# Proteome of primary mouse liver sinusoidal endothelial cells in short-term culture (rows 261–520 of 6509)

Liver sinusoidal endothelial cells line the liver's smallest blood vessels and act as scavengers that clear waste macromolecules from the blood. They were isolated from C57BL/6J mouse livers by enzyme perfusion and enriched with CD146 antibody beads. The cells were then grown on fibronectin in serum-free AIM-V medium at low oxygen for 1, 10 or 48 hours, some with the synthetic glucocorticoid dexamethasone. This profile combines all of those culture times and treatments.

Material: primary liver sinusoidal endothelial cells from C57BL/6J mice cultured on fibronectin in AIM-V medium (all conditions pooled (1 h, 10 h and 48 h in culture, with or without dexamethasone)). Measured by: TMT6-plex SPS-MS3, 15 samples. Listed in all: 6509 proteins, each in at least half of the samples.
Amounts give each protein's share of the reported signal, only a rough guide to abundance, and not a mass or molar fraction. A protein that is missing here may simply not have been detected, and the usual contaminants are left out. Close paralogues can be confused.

261. Etfdh (Electron transfer flavoprotein-ubiquinone oxidoreductase, mitochondrial) [Q921G7] [680 ppm]
262. Uso1 (General vesicular transport factor p115) [Q9Z1Z0] [680 ppm]
263. Trim28 (Transcription intermediary factor 1-beta) [Q62318] [680 ppm]
264. Cct3 (T-complex protein 1 subunit gamma) [P80318] [680 ppm]
265. Eprs1 (Bifunctional glutamate/proline--tRNA ligase) [Q8CGC7] [680 ppm]
266. Gpi (Glucose-6-phosphate isomerase) [P06745] [670 ppm]
267. Ilk (Scaffold protein ILK) [O55222] [670 ppm]
268. Rpl7a (Large ribosomal subunit protein eL8) [P12970] [670 ppm]
269. Cct5 (T-complex protein 1 subunit epsilon) [P80316] [670 ppm]
270. Cyfip1 (Cytoplasmic FMR1-interacting protein 1) [Q7TMB8] [660 ppm]
271. Ywhag (14-3-3 protein gamma) [P61982] [660 ppm]
272. Dab2 (Disabled homolog 2) [P98078] [660 ppm]
273. Cct2 (T-complex protein 1 subunit beta) [P80314] [660 ppm]
274. Lasp1 (LIM and SH3 domain protein 1) [Q61792] [660 ppm]
275. Bcap31 (B-cell receptor-associated protein 31) [Q61335] [660 ppm]
276. Got2 (Aspartate aminotransferase, mitochondrial) [P05202] [660 ppm]
277. Blvrb (Flavin reductase (NADPH)) [Q923D2] [650 ppm]
278. Dhx9 (ATP-dependent RNA helicase A) [E9QNN1] [650 ppm]
279. Hnrnpa0 (Heterogeneous nuclear ribonucleoprotein A0) [Q9CX86] [650 ppm]
280. Hip1 (Huntingtin-interacting protein 1) [Q8VD75] [650 ppm]
281. Picalm (Phosphatidylinositol-binding clathrin assembly protein) [Q7M6Y3] [650 ppm]
282. Hnrnpa3 (Heterogeneous nuclear ribonucleoprotein A3) [Q8BG05] [640 ppm]
283. Ssb (Lupus La protein homolog) [P32067] [640 ppm]
284. Hspd1 (60 kDa heat shock protein, mitochondrial) [P63038] [640 ppm]
285. Psmd2 (26S proteasome non-ATPase regulatory subunit 2) [Q8VDM4] [640 ppm]
286. Ldhb (L-lactate dehydrogenase B chain) [P16125] [640 ppm]
287. Hp (Haptoglobin) [Q61646] [640 ppm]
288. Coro1b (Coronin-1B) [Q9WUM3] [640 ppm]
289. Ppp2r1a (Serine/threonine-protein phosphatase 2A 65 kDa regulatory subunit A alpha isoform) [Q76MZ3] [640 ppm]
290. Slc25a3 (Solute carrier family 25 member 3) [Q8VEM8] [630 ppm]
291. Rps2 (Small ribosomal subunit protein uS5) [P25444] [630 ppm]
292. Spag9 (C-Jun-amino-terminal kinase-interacting protein 4) [Q58A65] [630 ppm]
293. Clip1 (CAP-Gly domain-containing linker protein 1) [Q922J3] [630 ppm]
294. Arpc1b (Actin-related protein 2/3 complex subunit 1B) [Q9WV32] [620 ppm]
295. Pygb (Glycogen phosphorylase, brain form) [Q8CI94] [620 ppm]
296. Eftud2 (116 kDa U5 small nuclear ribonucleoprotein component) [O08810] [620 ppm]
297. Acadl (Long-chain specific acyl-CoA dehydrogenase, mitochondrial) [P51174] [620 ppm]
298. Ogdh (2-oxoglutarate dehydrogenase complex component E1) [Q60597] [610 ppm]
299. Atp5f1c (ATP synthase F(1) complex subunit gamma, mitochondrial) [Q91VR2] [610 ppm]
300. Hsp90aa1 (Heat shock protein HSP 90-alpha) [P07901] [610 ppm]
301. Sfpq (Splicing factor, proline- and glutamine-rich) [Q8VIJ6] [610 ppm]
302. Itsn1 (Intersectin-1) [Q9Z0R4] [610 ppm]
303. Eif4g1 (Eukaryotic translation initiation factor 4 gamma 1) [Q6NZJ6] [610 ppm]
304. Vdac2 (Non-selective voltage-gated ion channel VDAC2) [Q60930] [610 ppm]
305. Top2b (DNA topoisomerase 2-beta) [Q64511] [610 ppm]
306. Serpinh1 (Serpin H1) [P19324] [610 ppm]
307. Psmd1 (26S proteasome non-ATPase regulatory subunit 1) [Q3TXS7] [610 ppm]
308. Hmgb1 (High mobility group protein B1) [P63158] [610 ppm]
309. Eps15 (Epidermal growth factor receptor substrate 15) [H3BK65] [600 ppm]
310. Rcn1 (Reticulocalbin-1) [Q05186] [600 ppm]
311. Dctn1 (Dynactin subunit 1) [O08788] [600 ppm]
312. Ddb1 (DNA damage-binding protein 1) [Q3U1J4] [600 ppm]
313. Tjp2 (Tight junction protein 2) [Q9Z0U1] [600 ppm]
314. Numa1 (Nuclear mitotic apparatus protein 1) [E9Q7G0] [600 ppm]
315. Ifi204 (Interferon-activable protein 204) [P0DOV2] [590 ppm]
316. Smc3 (Structural maintenance of chromosomes protein 3) [Q9CW03] [590 ppm]
317. Rasip1 (Ras-interacting protein 1) [Q3U0S6] [590 ppm]
318. Anxa3 (Annexin A3) [O35639] [590 ppm]
319. Ctsz (Cathepsin Z) [Q9WUU7] [590 ppm]
320. Ran (GTP-binding nuclear protein Ran) [P62827] [590 ppm]
321. Rras (Ras-related protein R-Ras) [P10833] [590 ppm]
322. Clic1 (Chloride intracellular channel protein 1) [Q9Z1Q5] [590 ppm]
323. Hadhb (Trifunctional enzyme subunit beta, mitochondrial) [Q99JY0] [590 ppm]
324. Fus (RNA-binding protein FUS) [P56959] [590 ppm]
325. Eif3c (Eukaryotic translation initiation factor 3 subunit C) [Q8R1B4] [580 ppm]
326. Sars1 (Serine--tRNA ligase, cytoplasmic) [P26638] [580 ppm]
327. Cast (Calpastatin) [P51125] [580 ppm]
328. Atp6v1a (V-type proton ATPase catalytic subunit A) [P50516] [580 ppm]
329. H2-K1 (Histocompatibility 2, K1, K region) [Q3TH01] [580 ppm]
330. Snx9 (Sorting nexin-9) [Q91VH2] [580 ppm]
331. Calm3/Calm2/Calm1 (Calmodulin-3) [P0DP28] [580 ppm]
332. Csrp1 (Cysteine and glycine-rich protein 1) [P97315] [570 ppm]
333. Septin2 (Septin-2) [P42208] [570 ppm]
334. Vat1 (Synaptic vesicle membrane protein VAT-1 homolog) [Q62465] [570 ppm]
335. FAM120A (Constitutive coactivator of PPAR-gamma-like protein 1) [Q6A0A9] [570 ppm]
336. Atp2b4 (Calcium-transporting ATPase) [F7AAP4] [560 ppm]
337. Sypl1 (Synaptophysin-like protein 1) [O09117] [560 ppm]
338. Ndrg1 (Protein NDRG1) [Q62433] [560 ppm]
339. Fabp1 (Fatty acid-binding protein, liver) [P12710] [560 ppm]
340. Rpl27 (Large ribosomal subunit protein eL27) [P61358] [560 ppm]
341. Rbm8a (RNA-binding protein 8A) [Q9CWZ3] [560 ppm]
342. Prcp (Lysosomal Pro-X carboxypeptidase) [Q7TMR0] [560 ppm]
343. Psma7 (Proteasome subunit alpha type-7) [Q9Z2U0] [550 ppm]
344. Npl (N-acetylneuraminate lyase) [Q9DCJ9] [550 ppm]
345. Manba (Beta-mannosidase) [Q8K2I4] [550 ppm]
346. Copb1 (Coatomer subunit beta) [Q9JIF7] [550 ppm]
347. Psmd11 (26S proteasome non-ATPase regulatory subunit 11) [Q8BG32] [550 ppm]
348. Mapre1 (Microtubule-associated protein RP/EB family member 1) [Q61166] [550 ppm]
349. Psmc5 (26S proteasome regulatory subunit 8) [P62196] [550 ppm]
350. Copb2 (Coatomer subunit beta') [O55029] [550 ppm]
351. Psmc1 (26S proteasome regulatory subunit 4) [P62192] [550 ppm]
352. Dynll1 (Dynein light chain 1, cytoplasmic) [P63168] [550 ppm]
353. Prkar1a (cAMP-dependent protein kinase type I-alpha regulatory subunit) [Q9DBC7] [550 ppm]
354. Smap2 (Stromal membrane-associated protein 2) [Q7TN29] [540 ppm]
355. Snd1 (Staphylococcal nuclease domain-containing protein 1) [Q78PY7] [540 ppm]
356. Nqo2 (Ribosyldihydronicotinamide dehydrogenase [quinone]) [Q9JI75] [540 ppm]
357. Prdx2 (Peroxiredoxin-2) [Q61171] [540 ppm]
358. Gm20425 [E9Q035] [540 ppm]
359. Sf3b1 (Splicing factor 3B subunit 1) [Q99NB9] [540 ppm]
360. Copg1 (Coatomer subunit gamma-1) [Q9QZE5] [530 ppm]
361. Coro2b (Coronin-2B) [Q8BH44] [530 ppm]
362. Septin11 (Septin-11) [Q8C1B7] [530 ppm]
363. Anxa7 (Annexin A7) [Q07076] [530 ppm]
364. Rps24 (Small ribosomal subunit protein eS24) [P62849] [530 ppm]
365. Sf3a1 (Splicing factor 3A subunit 1) [Q8K4Z5] [530 ppm]
366. Acsf2 (Medium-chain acyl-CoA ligase ACSF2, mitochondrial) [Q8VCW8] [530 ppm]
367. Erh (Enhancer of rudimentary homolog) [P84089] [530 ppm]
368. Eps15l1 (Epidermal growth factor receptor substrate 15-like 1) [Q60902] [530 ppm]
369. Myo6 (Unconventional myosin-VI) [E9Q175] [530 ppm]
370. Hk1 (Hexokinase-1) [P17710] [530 ppm]
371. Arhgef7 (Rho guanine nucleotide exchange factor 7) [Q9ES28] [530 ppm]
372. Fmo1 (Flavin-containing monooxygenase 1) [P50285] [530 ppm]
373. Eif5a (Eukaryotic translation initiation factor 5A-1) [P63242] [520 ppm]
374. Dbi (Acyl-CoA-binding protein) [P31786] [520 ppm]
375. Arrb1 (Beta-arrestin-1) [Q8BWG8] [520 ppm]
376. Ywhah (14-3-3 protein eta) [P68510] [520 ppm]
377. Ap3b1 (AP-3 complex subunit beta-1) [Q9Z1T1] [520 ppm]
378. Pgd (6-phosphogluconate dehydrogenase, decarboxylating) [Q9DCD0] [520 ppm]
379. Nckap1 (Nck-associated protein 1) [P28660] [520 ppm]
380. Lmna (Prelamin-A/C) [P48678] [520 ppm]
381. Hyou1 (Hypoxia up-regulated protein 1) [Q9JKR6] [520 ppm]
382. Gcn1 (Stalled ribosome sensor GCN1) [E9PVA8] [520 ppm]
383. Ranbp2 (E3 SUMO-protein ligase RanBP2) [Q9ERU9] [520 ppm]
384. Cct7 (T-complex protein 1 subunit eta) [P80313] [510 ppm]
385. Dync1li1 (Cytoplasmic dynein 1 light intermediate chain 1) [Q8R1Q8] [510 ppm]
386. Arcn1 (Coatomer subunit delta) [Q5XJY5] [510 ppm]
387. Por (NADPH--cytochrome P450 reductase) [P37040] [510 ppm]
388. Khdrbs1 (KH domain-containing, RNA-binding, signal transduction-associated protein 1) [Q60749] [510 ppm]
389. Aldh6a1 (Methylmalonate-semialdehyde/malonate-semialdehyde dehydrogenase [acylating], mitochondrial) [Q9EQ20] [510 ppm]
390. Dek (Protein DEK) [Q7TNV0] [510 ppm]
391. Nes (Nestin) [Q6P5H2] [510 ppm]
392. Cct6a (T-complex protein 1 subunit zeta) [P80317] [510 ppm]
393. Mapk1 (Mitogen-activated protein kinase 1) [P63085] [510 ppm]
394. Uba2 (SUMO-activating enzyme subunit 2) [Q9Z1F9] [510 ppm]
395. Ctsb (Cathepsin B) [P10605] [510 ppm]
396. Nherf1 (Na(+)/H(+) exchange regulatory cofactor NHE-RF1) [P70441] [510 ppm]
397. Fn1 (Fibronectin) [P11276] [510 ppm]
398. Vps13c (Intermembrane lipid transfer protein VPS13C) [Q8BX70] [510 ppm]
399. Aldob (Fructose-bisphosphate aldolase B) [Q91Y97] [510 ppm]
400. Fcgr2b (Fc receptor, IgG, low affinity IIb) [A0A0B4J1G1] [510 ppm]
401. Slc3a2 (Amino acid transporter heavy chain SLC3A2) [P10852] [510 ppm]
402. Cand1 (Cullin-associated NEDD8-dissociated protein 1) [Q6ZQ38] [510 ppm]
403. Ehd1 (EH domain-containing protein 1) [Q9WVK4] [500 ppm]
404. Serbp1 (SERPINE1 mRNA-binding protein 1) [Q9CY58] [500 ppm]
405. Klc1 (Kinesin light chain 1) [O88447] [500 ppm]
406. Cd2ap (CD2-associated protein) [Q9JLQ0] [500 ppm]
407. Acat1 (Acetyl-CoA acetyltransferase, mitochondrial) [Q8QZT1] [500 ppm]
408. Dctn2 (Dynactin subunit 2) [Q99KJ8] [500 ppm]
409. Hmox1 (Heme oxygenase 1) [P14901] [500 ppm]
410. H2-D1 (H-2 class I histocompatibility antigen, D-B alpha chain) [P01899] [500 ppm]
411. Lrrc59 (Leucine-rich repeat-containing protein 59) [Q922Q8] [500 ppm]
412. Twf1 (Twinfilin-1) [Q91YR1] [500 ppm]
413. Atp2a2 (Sarcoplasmic/endoplasmic reticulum calcium ATPase 2) [O55143] [500 ppm]
414. Yars1 (Tyrosine--tRNA ligase, cytoplasmic) [Q91WQ3] [500 ppm]
415. Vcam1 (Vascular cell adhesion protein 1) [P29533] [500 ppm]
416. Dnajc13 (DnaJ heat shock protein family (Hsp40) member C13) [G3X922] [500 ppm]
417. Cdc42bpb (Serine/threonine-protein kinase MRCK beta) [Q7TT50] [490 ppm]
418. Eif2s1 (Eukaryotic translation initiation factor 2 subunit 1) [Q6ZWX6] [490 ppm]
419. Ifit1 (Antiviral innate immune response effector IFIT1) [Q64282] [490 ppm]
420. Rpl10a (Large ribosomal subunit protein uL1) [P53026] [490 ppm]
421. Npepps (Puromycin-sensitive aminopeptidase) [Q11011] [490 ppm]
422. Dnaja1 (DnaJ homolog subfamily A member 1) [P63037] [490 ppm]
423. Sumo2 (Small ubiquitin-related modifier 2) [P61957] [490 ppm]
424. Rnpep (Aminopeptidase B) [Q8VCT3] [490 ppm]
425. Ap2b1 (AP-2 complex subunit beta) [Q9DBG3] [490 ppm]
426. Akap2 [A2API8] [490 ppm]
427. Tpp2 (Tripeptidyl-peptidase 2) [Q64514] [480 ppm]
428. Plekho2 (Pleckstrin homology domain-containing family O member 2) [Q8K124] [480 ppm]
429. Top1 (DNA topoisomerase 1) [Q04750] [480 ppm]
430. Add1 (Alpha-adducin) [Q9QYC0] [480 ppm]
431. Ktn1 (Kinectin) [Q61595] [480 ppm]
432. Glg1 (Golgi apparatus protein 1) [Q61543] [480 ppm]
433. Ipo5 (Importin-5) [Q8BKC5] [480 ppm]
434. Mapk3 (Mitogen-activated protein kinase 3) [Q63844] [480 ppm]
435. H1-4 (Histone H1.4) [P43274] [480 ppm]
436. Rab2a (Ras-related protein Rab-2A) [P53994] [480 ppm]
437. Fh (Fumarate hydratase, mitochondrial) [P97807] [480 ppm]
438. Rps13 (Small ribosomal subunit protein uS15) [P62301] [480 ppm]
439. P4ha1 (Prolyl 4-hydroxylase subunit alpha-1) [Q60715] [470 ppm]
440. Ces1d (Carboxylesterase 1D) [Q8VCT4] [470 ppm]
441. Pgam1 (Phosphoglycerate mutase 1) [Q9DBJ1] [470 ppm]
442. Rnh1 (Ribonuclease inhibitor) [Q91VI7] [470 ppm]
443. Gbp2 (Guanylate-binding protein 2) [Q9Z0E6] [470 ppm]
444. Sorbs3 (Vinexin) [Q9R1Z8] [470 ppm]
445. Hmga1 (High mobility group protein HMG-I/HMG-Y) [P17095] [470 ppm]
446. Nudc (Nuclear migration protein nudC) [O35685] [470 ppm]
447. Iigp1 (Interferon-inducible GTPase 1) [Q9QZ85] [470 ppm]
448. Eif2s3x (Eukaryotic translation initiation factor 2 subunit 3, X-linked) [Q9Z0N1] [470 ppm]
449. Hspa12a (Heat shock 70 kDa protein 12A) [Q8K0U4] [460 ppm]
450. Dnm1l (Dynamin-1-like protein) [Q8K1M6] [460 ppm]
451. Ddx21 (Nucleolar RNA helicase 2) [Q9JIK5] [460 ppm]
452. Lims1 (LIM and senescent cell antigen-like-containing domain protein) [A0A0R4J005] [460 ppm]
453. Ddx1 (ATP-dependent RNA helicase DDX1) [Q91VR5] [460 ppm]
454. Cald1 (Caldesmon 1) [Q8VCQ8] [460 ppm]
455. Ppp1ca (Serine/threonine-protein phosphatase PP1-alpha catalytic subunit) [P62137] [460 ppm]
456. Ganab (Neutral alpha-glucosidase AB) [Q8BHN3] [460 ppm]
457. Tufm (Elongation factor Tu, mitochondrial) [Q8BFR5] [460 ppm]
458. Uap1l1 (UDP-N-acetylhexosamine pyrophosphorylase-like protein 1) [Q3TW96] [460 ppm]
459. Adh5 (Alcohol dehydrogenase class-3) [P28474] [460 ppm]
460. Atp6v1c1 (V-type proton ATPase subunit C 1) [Q9Z1G3] [460 ppm]
461. Arpc5 (Actin-related protein 2/3 complex subunit 5) [Q9CPW4] [460 ppm]
462. Rpn2 (Dolichyl-diphosphooligosaccharide--protein glycosyltransferase subunit 2) [Q9DBG6] [460 ppm]
463. Psma1 (Proteasome subunit alpha type-1) [Q9R1P4] [450 ppm]
464. Erap1 (Endoplasmic reticulum aminopeptidase 1) [Q9EQH2] [450 ppm]
465. Cs (Citrate synthase, mitochondrial) [Q9CZU6] [450 ppm]
466. Naga (Alpha-N-acetylgalactosaminidase) [Q9QWR8] [450 ppm]
467. Pdlim1 (PDZ and LIM domain protein 1) [O70400] [450 ppm]
468. Msr1 (Macrophage scavenger receptor types I and II) [P30204] [450 ppm]
469. Rbbp9 (Serine hydrolase RBBP9) [O88851] [450 ppm]
470. Rock2 (Rho-associated protein kinase 2) [P70336] [450 ppm]
471. Eif3j1/Eif3j2 (Eukaryotic translation initiation factor 3 subunit J-A) [Q3UGC7] [450 ppm]
472. Gdi1 (Rab GDP dissociation inhibitor alpha) [P50396] [450 ppm]
473. Mgll (Monoglyceride lipase) [O35678] [450 ppm]
474. Arhgap1 (Rho GTPase-activating protein 1) [Q5FWK3] [450 ppm]
475. Gnai2 (Guanine nucleotide-binding protein G(i) subunit alpha-2) [P08752] [450 ppm]
476. Pa2g4 (Proliferation-associated protein 2G4) [P50580] [440 ppm]
477. Etfa (Electron transfer flavoprotein subunit alpha, mitochondrial) [Q99LC5] [440 ppm]
478. Rpl12 (Large ribosomal subunit protein uL11) [P35979] [440 ppm]
479. Cct4 (T-complex protein 1 subunit delta) [P80315] [440 ppm]
480. Psmd13 (26S proteasome non-ATPase regulatory subunit 13) [Q9WVJ2] [440 ppm]
481. Hnrnpr (Heterogeneous nuclear ribonucleoprotein Q) [Q8VHM5] [440 ppm]
482. Tardbp (TAR DNA-binding protein 43) [Q921F2] [440 ppm]
483. Add3 (Gamma-adducin) [Q9QYB5] [440 ppm]
484. Trappc8 (Trafficking protein particle complex 8) [A0A286YCX6] [440 ppm]
485. Hspa1a (Heat shock 70 kDa protein 1A) [Q61696] [440 ppm]
486. Scpep1 (Retinoid-inducible serine carboxypeptidase) [Q920A5] [440 ppm]
487. Hnrnpdl (Heterogeneous nuclear ribonucleoprotein D-like) [Q9Z130] [440 ppm]
488. Rps20 (Small ribosomal subunit protein uS10) [P60867] [440 ppm]
489. Rars1 (Arginine--tRNA ligase, cytoplasmic) [Q9D0I9] [430 ppm]
490. Gspt1/Gspt2 (Eukaryotic peptide chain release factor GTP-binding subunit ERF3A) [Q8R050] [430 ppm]
491. Nucb1 (Nucleobindin-1) [Q02819] [430 ppm]
492. Gsr (Glutathione reductase, mitochondrial) [P47791] [430 ppm]
493. Vapb (Vesicle-associated membrane protein-associated protein B) [Q9QY76] [430 ppm]
494. Arhgap45 (Rho GTPase-activating protein 45) [Q3TBD2] [430 ppm]
495. Hnrnpa1 (Heterogeneous nuclear ribonucleoprotein A1) [P49312] [430 ppm]
496. Grn (Progranulin) [P28798] [430 ppm]
497. Nsf (Vesicle-fusing ATPase) [P46460] [430 ppm]
498. Cd38 (ADP-ribosyl cyclase/cyclic ADP-ribose hydrolase 1) [P56528] [430 ppm]
499. Acly (ATP-citrate synthase) [Q91V92] [430 ppm]
500. Vars1 (Valine--tRNA ligase) [Q9Z1Q9] [430 ppm]
501. Nono (Non-POU domain-containing octamer-binding protein) [Q99K48] [430 ppm]
502. Sh3glb1 (Endophilin-B1) [Q9JK48] [430 ppm]
503. Ptpn12 (Tyrosine-protein phosphatase non-receptor type 12) [P35831] [430 ppm]
504. Ankfy1 (Rabankyrin-5) [Q810B6] [430 ppm]
505. Usp9x (Ubiquitin carboxyl-terminal hydrolase 9X) [P70398] [430 ppm]
506. Erp44 (Endoplasmic reticulum resident protein 44) [Q9D1Q6] [430 ppm]
507. Pds5b (Sister chromatid cohesion protein PDS5 homolog B) [Q4VA53] [420 ppm]
508. Cpne2 (Copine-2) [P59108] [420 ppm]
509. Rpl23a (Large ribosomal subunit protein uL23) [P62751] [420 ppm]
510. Raly (RNA-binding protein Raly) [Q64012] [420 ppm]
511. Vps29 (Vacuolar protein sorting-associated protein 29) [Q9QZ88] [420 ppm]
512. Rad23b (UV excision repair protein RAD23 homolog B) [P54728] [420 ppm]
513. Capza1 (F-actin-capping protein subunit alpha-1) [P47753] [420 ppm]
514. Shank3 (SH3 and multiple ankyrin repeat domains protein 3) [Q4ACU6] [420 ppm]
515. Usp5 (Ubiquitin carboxyl-terminal hydrolase 5) [P56399] [420 ppm]
516. Cox5b (Cytochrome c oxidase subunit 5B, mitochondrial) [P19536] [420 ppm]
517. Acox1 (Peroxisomal acyl-coenzyme A oxidase 1) [Q9R0H0] [420 ppm]
518. Lpp (Lipoma-preferred partner homolog) [Q8BFW7] [420 ppm]
519. Pak2 (Serine/threonine-protein kinase PAK 2) [Q8CIN4] [420 ppm]
520. Des (Desmin) [P31001] [420 ppm]